**Canis lupus Isoleucyl-tRNA synthetase (IARS2)**

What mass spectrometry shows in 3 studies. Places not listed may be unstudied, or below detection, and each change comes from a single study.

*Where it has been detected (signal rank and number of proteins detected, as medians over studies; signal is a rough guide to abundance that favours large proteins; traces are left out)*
• endothelial colony-forming cells: no. 1100 of 7200 (1 study)
• MDCK cells (Canis lupus familiaris with Influenza A virus): no. 820 of 1300 (1 study)
• SI-6 cells (Canis lupus familiaris with Influenza A virus): no. 900 of 1300 (1 study)
• mammary tumor: no. 1400 of 2000 (1 study)